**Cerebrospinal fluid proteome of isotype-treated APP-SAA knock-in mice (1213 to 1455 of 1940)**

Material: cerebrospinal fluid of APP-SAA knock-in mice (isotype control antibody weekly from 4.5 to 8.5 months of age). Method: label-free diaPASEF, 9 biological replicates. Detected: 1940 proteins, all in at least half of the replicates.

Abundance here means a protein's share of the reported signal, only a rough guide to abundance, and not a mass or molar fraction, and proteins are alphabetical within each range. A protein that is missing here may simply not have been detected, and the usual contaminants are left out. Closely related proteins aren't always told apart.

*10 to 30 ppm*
- Predicted gene 14744 (5430402E10Rik) [B1AVU4]
- Acetyl-CoA acetyltransferase, cytosolic (Acat2) [Q8CAY6]
- Actin, alpha cardiac muscle 1 (Actc1/Acta1) [P68033]
- Actin-related protein 2 (Actr2) [P61161]
- ADAMTS-like protein 1 (Adamtsl1) [Q8BLI0]
- Adhesion G protein-coupled receptor B1 (Adgrb1) [Q3UHD1]
- Adhesion G-protein coupled receptor G1 (Adgrg1) [Q8K209]
- Adhesion G protein-coupled receptor L2 (Adgrl2) [Q8JZZ7]
- Putative adenosylhomocysteinase 3 (Ahcyl2) [Q68FL4]
- AHNAK nucleoprotein (desmoyokin) (Ahnak) [E9Q616]
- Adherens junction-associated protein 1 (Ajap1) [A2ALI5]
- 4-trimethylaminobutyraldehyde dehydrogenase (Aldh9a1) [Q9JLJ2]
- Pancreatic alpha-amylase 2a5 (Amy2a5) [P00688]
- Angiopoietin-related protein 3 (Angptl3) [Q9R182]
- Acidic leucine-rich nuclear phosphoprotein 32 family member B (Anp32b) [Q9EST5]
- Annexin A3 (Anxa3) [O35639]
- Acylamino-acid-releasing enzyme (Apeh) [Q8R146]
- Apolipoprotein B-100 (Apob) [E9Q414]
- Arginase-1 (Arg1) [Q61176]
- ADP-ribosylation factor-like protein 3 (Arl3) [Q9WUL7]
- Isoaspartyl peptidase/L-asparaginase (Asrgl1) [Q8C0M9]
- Cyclic AMP-dependent transcription factor ATF-6 alpha (Atf6) [F6VAN0]
- Cyclic AMP-dependent transcription factor ATF-6 beta (Atf6b) [O35451]
- Bifunctional purine biosynthesis protein ATIC (Atic) [Q9CWJ9]
- Plasma membrane calcium-transporting ATPase 2 (Atp2b2) [Q9R0K7]
- V-type proton ATPase catalytic subunit A (Atp6v1a) [P50516]
- Attractin (Atrn) [Q9WU60]
- Tyrosine-protein kinase receptor UFO (Axl) [Q00993]
- Myc box-dependent-interacting protein 1 (Bin1) [O08539]
- Bone morphogenetic protein 3 (Bmp3) [Q8BHE5]
- Carbonic anhydrase 2 (Ca2) [P00920]
- Calcyclin-binding protein (Cacybp) [Q9CXW3]
- Cullin-associated NEDD8-dissociated protein 1 (Cand1) [Q6ZQ38]
- Calnexin (Canx) [P35564]
- Adenylyl cyclase-associated protein 1 (Cap1) [P40124]
- Calpain small subunit 1 (Capns1) [O88456]
- F-actin-capping protein subunit alpha-2 (Capza2) [P47754]
- Coiled-coil domain-containing protein 126 (Ccdc126) [Q8BIS8]
- C-C motif chemokine 19 (Ccl19) [O70460]
- Leukocyte surface antigen CD47 (Cd47) [Q61735]
- CD59A glycoprotein (Cd59a) [O55186]
- Cell division control protein 42 homolog (Cdc42) [P60766]
- Cadherin-22 (Cdh22) [Q9WTP5]
- Cadherin-9 (Cdh9) [P70407]
- Chymotrypsin-like elastase family member 1 (Cela1) [Q91X79]
- Chymotrypsin-like elastase family member 2A (Cela2a) [P05208]
- Chondroadherin (Chad) [O55226]
- Chordin-like protein 1 (Chrdl1) [Q920C1]
- Carbohydrate sulfotransferase 1 (Chst1) [Q9EQC0]
- Creatine kinase U-type, mitochondrial (Ckmt1) [P30275]
- Bis(monoacylglycero)phosphate synthase CLN5 (Cln5) [Q3UMW8]
- UMP-CMP kinase (Cmpk1) [Q9DBP5]
- Protein canopy homolog 4 (Cnpy4) [Q8BQ47]
- CB1 cannabinoid receptor-interacting protein 1 (Cnrip1) [Q5M8N0]
- Contactin-associated protein like 5-1 (Cntnap5a) [Q0V8T9]
- Cartilage oligomeric matrix protein (Comp) [Q9R0G6]
- Coatomer subunit beta' (Copb2) [O55029]
- Protein CREG2 (Creg2) [Q8BGC9]
- Cysteine-rich motor neuron 1 protein (Crim1) [Q9JLL0]
- Lambda-crystallin homolog (Cryl1) [Q99KP3]
- CUB and Sushi multiple domains 2 (Csmd2) [V9GX34]
- Cystatin-F (Cst7) [O89098]
- Stromal cell-derived factor 1 (Cxcl12) [P40224]
- CXXC motif containing zinc binding protein (Czib) [Q8BHG2]
- N(G),N(G)-dimethylarginine dimethylaminohydrolase 1 (Ddah1) [Q9CWS0]
- Eukaryotic initiation factor 4A-I (Eif4a1) [P60843]
- Eukaryotic initiation factor 4A-II (Eif4a2) [P10630]
- Eukaryotic translation initiation factor 5A-1 (Eif5a) [P63242]
- Elastin (Eln) [P54320]
- Elongin-B (Elob) [P62869]
- ER membrane protein complex subunit 10 (Emc10) [Q3TAS6]
- Band 4.1-like protein 2 (Epb41l2) [O70318]
- Ephrin type-B receptor 3 (Ephb3) [P54754]
- Ephrin type-B receptor 4 (Ephb4) [P54761]
- Endothelial cell-specific molecule 1 (Esm1) [Q9QYY7]
- Exostosin-like 1 (Extl1) [Q9JKV7]
- Fumarylacetoacetase (Fah) [P35505]
- Family with sequence similarity 171, member A1 (Fam171a1) [A2ATK9]
- Protein FAM3A (Fam3a) [Q9D8T0]
- Peptidyl-prolyl cis-trans isomerase FKBP4 (Fkbp4) [P30416]
- Filamin-C (Flnc) [Q8VHX6]
- GDP-fucose protein O-fucosyltransferase 4 (Fut11) [Q8BHC9]
- 4-galactosyl-N-acetylglucosaminide 3-alpha-L-fucosyltransferase 9 (Fut9) [O88819]
- Frizzled-7 (Fzd7/Fzd2) [Q61090]
- Glucose-6-phosphate 1-dehydrogenase X (G6pdx) [Q00612]
- Galactocerebrosidase (Galc) [P54818]
- Galactokinase (Galk1) [Q9R0N0]
- Galactose mutarotase (Galm) [Q8K157]
- Polypeptide N-acetylgalactosaminyltransferase 4 (Galnt4) [O08832]
- Growth arrest-specific protein 1 (Gas1) [Q01721]
- Beta-1,3-galactosyl-O-glycosyl-glycoprotein beta-1,6-N-acetylglucosaminyltransferase (Gcnt1) [Q09324]
- N-acetyllactosaminide beta-1,6-N-acetylglucosaminyl-transferase (Gcnt2) [P97402]
- Golgi apparatus protein 1 (Glg1) [Q61543]
- Glycosylation-dependent cell adhesion molecule 1 (Glycam1) [Q02596]
- Guanine nucleotide-binding protein G(i) subunit alpha-2 (Gnai2) [P08752]
- Glucosamine-6-phosphate deaminase 1 (Gnpda1) [O88958]
- N-acetylglucosamine-1-phosphotransferase subunits alpha/beta (Gnptab) [Q69ZN6]
- Golgi integral membrane protein 4 (Golim4) [Q8BXA1]
- Glucose-6-phosphate isomerase (Gpi) [P06745]
- Alanine aminotransferase 1 (Gpt) [Q8QZR5]
- Glutathione peroxidase 1 (Gpx1) [P11352]
- Glutathione reductase, mitochondrial (Gsr) [P47791]
- Glutathione synthetase (Gss) [P51855]
- Glutathione S-transferase theta-1 (Gstt1) [Q64471]
- H-2 class I histocompatibility antigen, L-D alpha chain (H2-L) [P01897]
- Histone H2A type 1-B (H2ac4/H2ac6/H2ac7/…) [C0HKE1]
- Histone H2B type 1-F/J/L (H2bc7/H2bc14/H2bc3/…) [P10853]
- Hydroxyacylglutathione hydrolase, mitochondrial (Hagh) [Q99KB8]
- Hepatitis A virus cellular receptor 2 homolog (Havcr2) [Q8VIM0]
- Histamine N-methyltransferase (Hnmt) [Q91VF2]
- Homeodomain-only protein (Hopx) [Q8R1H0]
- 60 kDa heat shock protein, mitochondrial (Hspd1) [P63038]
- Hyaluronidase-1 (Hyal1) [Q91ZJ9]
- Immunoglobulin superfamily DCC subclass member 4 (Igdcc4) [Q9EQS9]
- Immunoglobulin heavy variable 1-62-2 (Ighv1-62-2) [A0A075B680]
- Immunoglobulin heavy variable 14-1 (Ighv14-1) [A0A075B5R4]
- Immunoglobulin heavy variable 7-3 (Ighv7-3) [A0A075B5R2]
- Immunoglobulin heavy variable V8-5 (Ighv8-5) [A0A0A6YY60]
- Interleukin-6 receptor subunit alpha (Il6ra) [P22272]
- Inhibin beta B chain (Inhbb) [Q04999]
- Integrin beta-like protein 1 (Itgbl1) [Q8VDV0]
- Integral membrane protein 2C (Itm2c) [Q91VK4]
- Inosine triphosphate pyrophosphatase (Itpa) [Q9D892]
- Kallikrein-1 (Klk1) [P15947]
- Kallikrein j (Klk10) [Q99M20]
- Galectin-related protein (Lgalsl) [Q8VED9]
- Leucyl-cystinyl aminopeptidase (Lnpep) [Q8C129]
- Lactotransferrin (Ltf) [P08071]
- Latexin (Lxn) [P70202]
- Acyl-protein thioesterase 1 (Lypla1) [P97823]
- Acyl-protein thioesterase 2 (Lypla2) [Q9WTL7]
- MANSC domain-containing protein 1 (Mansc1) [Q9CR33]
- Microtubule-associated protein 4 (Map4) [P27546]
- Mitogen-activated protein kinase 3 (Mapk3) [Q63844]
- Myristoylated alanine-rich C-kinase substrate (Marcks) [P26645]
- Myoglobin (Mb) [P04247]
- Tyrosine-protein kinase Mer (Mertk) [Q60805]
- Multimerin-2 (Mmrn2) [A6H6E2]
- S-methyl-5'-thioadenosine phosphorylase (Mtap) [Q9CQ65]
- Myotrophin (Mtpn) [P62774]
- Myosin light chain kinase, smooth muscle (Mylk) [Q6PDN3]
- ATP-dependent (S)-NAD(P)H-hydrate dehydratase (Naxd) [Q9CZ42]
- Neuropilin and tolloid-like protein 2 (Neto2) [Q8BNJ6]
- Beta-nerve growth factor (Ngf) [P01139]
- Neurogenic locus notch homolog protein 1 (Notch1) [Q01705]
- NAD(P)H dehydrogenase [quinone] 1 (Nqo1) [Q64669]
- 5'-nucleotidase (Nt5e) [Q61503]
- Bis(5'-nucleosyl)-tetraphosphatase [asymmetrical] (Nudt2) [P56380]
- Family with sequence similarity 55, member C (Nxpe3) [B9EKK6]
- Neurexophilin (Nxph4) [G3X9N5]
- Odorant-binding protein 1a (Obp1a) [Q9D3H2]
- Platelet-activating factor acetylhydrolase IB subunit alpha1 (Pafah1b3) [Q61205]
- Paralemmin-1 (Palm) [Q9Z0P4]
- Inactive serine protease PAMR1 (Pamr1) [Q8BU25]
- Pappalysin 2 (Pappa2) [E9PZ87]
- Poly(rC)-binding protein 1 (Pcbp1) [P60335]
- Protocadherin gamma B6 (Pcdhgb6) [Q91XX4]
- Prenylcysteine oxidase 1-like (Pcyox1l) [Q8C7K6]
- Programmed cell death 6-interacting protein (Pdcd6ip) [Q9WU78]
- Platelet-derived growth factor receptor-like protein (Pdgfrl) [Q6PE55]
- Protein disulfide-isomerase A6 (Pdia6) [Q922R8]
- Astrocytic phosphoprotein PEA-15 (Pea15) [Q62048]
- Phosphopentomutase (Pgm2) [Q7TSV4]
- Phosphoacetylglucosamine mutase (Pgm3) [Q9CYR6]
- D-3-phosphoglycerate dehydrogenase (Phgdh) [Q61753]
- Phospholipase A1 member A (Pla1a) [Q8VI78]
- Pleckstrin homology domain-containing family B member 2 (Plekhb2) [Q9QZC7]
- Plexin-A1 (Plxna1) [P70206]
- Plexin-A2 (Plxna2) [P70207]
- Plexin-B3 (Plxnb3) [Q9QY40]
- Inorganic pyrophosphatase (Ppa1) [Q9D819]
- Proteasome subunit alpha type-2 (Psma2) [P49722]
- Proteasome subunit alpha type-3 (Psma3) [O70435]
- Proteasome subunit alpha type-4 (Psma4) [Q9R1P0]
- Proteasome subunit alpha type-5 (Psma5) [Q9Z2U1]
- Proteasome subunit alpha type-7 (Psma7) [Q9Z2U0]
- Proteasome subunit beta type-1 (Psmb1) [O09061]
- Proteasome activator complex subunit 1 (Psme1) [P97371]
- Proteasome activator complex subunit 2 (Psme2) [P97372]
- Serine/threonine-protein phosphatase 2A activator (Ptpa) [P58389]
- Receptor-type tyrosine-protein phosphatase U (Ptpru) [B1AUH1]
- Peroxidasin homolog (Pxdn) [Q3UQ28]
- 2-phosphoxylose phosphatase 1 (Pxylp1) [Q8BHA9]
- Ester hydrolase C11orf54 homolog (Q91V76)
- Queuosine 5'-phosphate N-glycosylase/hydrolase (QNG1) [G3X8U3]
- Ras-related protein Rab-4A (Rab4a) [P56371]
- Ran-specific GTPase-activating protein (Ranbp1) [P34022]
- Reticulocalbin-2 (Rcn2) [Q8BP92]
- Reversion-inducing cysteine-rich protein with Kazal motifs (Reck) [Q9Z0J1]
- Tumor necrosis factor receptor superfamily member 19L (Relt) [Q8BX43]
- Aminopeptidase B (Rnpep) [Q8VCT3]
- Large ribosomal subunit protein uL24 (Rpl26) [P61255]
- Reticulon-4 (Rtn4) [Q99P72]
- Serum amyloid A-4 protein (Saa4) [P31532]
- Secernin-1 (Scrn1) [Q9CZC8]
- Protein transport protein Sec31A (Sec31a) [Q3UPL0]
- Semaphorin-3G (Sema3g) [Q4LFA9]
- Adapter Sh3bgrl (Sh3bgrl) [Q9JJU8]
- Protein shisa-7 (Shisa7) [Q8C3Q5]
- Nucleotide exchange factor SIL1 (Sil1) [Q9EPK6]
- Solute carrier family 12 member 2 (Slc12a2) [P55012]
- Excitatory amino acid transporter 2 (Slc1a2) [P43006]
- SLIT and NTRK-like protein 2 (Slitrk2) [Q810C0]
- Gamma-synuclein (Sncg) [Q9Z0F7]
- Sorting nexin-12 (Snx12) [O70493]
- Kunitz-type protease inhibitor 1 (Spint1) [Q9R097]
- Secreted phosphoprotein 24 (Spp2) [Q8K1I3]
- Sepiapterin reductase (Spr) [Q64105]
- Spectrin beta chain, non-erythrocytic 1 (Sptbn1) [Q62261]
- Serglycin (Srgn) [P13609]
- Spermidine synthase (Srm) [Q64674]
- Hsc70-interacting protein (St13) [Q99L47]
- Type 2 lactosamine alpha-2,3-sialyltransferase (St3gal6) [Q8VIB3]
- Syntaxin-1B (Stx1b) [P61264]
- Extracellular sulfatase Sulf-1 (Sulf1) [Q8K007]
- SWISS-PROT:P19013 [CON3]
- SWISS-PROT:P20930 [CON210]
- Transgelin (Tagln) [P37804]
- Transgelin-2 (Tagln2) [Q9WVA4]
- Tubulin-specific chaperone A (Tbca) [P48428]
- Tubulin-folding cofactor B (Tbcb) [Q9D1E6]
- Protein-glutamine gamma-glutamyltransferase 2 (Tgm2) [P21981]
- Transglutaminase 6 (Tgm6) [Q8BM11]
- Thiamine-triphosphatase (Thtpa) [Q8JZL3]
- Metalloproteinase inhibitor 4 (Timp4) [Q9JHB3]
- Transmembrane p24 trafficking protein 7 (Tmed7) [D3YZZ5]
- Transmembrane protein 106B (Tmem106b) [Q80X71]
- Transmembrane protein 9B (Tmem9b) [Q9JJR8]
- Tumor necrosis factor receptor superfamily member 19 (Tnfrsf19) [Q9JLL3]
- Trophoblast glycoprotein (Tpbg) [Q9Z0L0]
- Tropomyosin alpha-4 chain (Tpm4) [Q6IRU2]
- Tubulin polymerization-promoting protein family member 3 (Tppp3) [Q9CRB6]
- Tetratricopeptide repeat protein 38 (Ttc38) [A3KMP2]
- Tubulin beta-2A chain (Tubb2a) [Q7TMM9]
- Twisted gastrulation protein homolog 1 (Twsg1) [Q9EP52]
- Thioredoxin reductase 1, cytoplasmic (Txnrd1) [Q9JMH6]
- Ubiquitin-conjugating enzyme E2 L3 (Ube2l3) [P68037]
- Ubiquitin-conjugating enzyme E2 N (Ube2n) [P61089]
- Ubiquitin-fold modifier-conjugating enzyme 1 (Ufc1) [Q9CR09]
- Ubiquitin carboxyl-terminal hydrolase 5 (Usp5) [P56399]
- Synaptic vesicle membrane protein VAT-1 homolog (Vat1) [Q62465]
- Vitelline membrane outer layer protein 1 homolog (Vmo1) [Q5SXG7]
- Synaptobrevin homolog YKT6 (Ykt6) [Q9CQW1]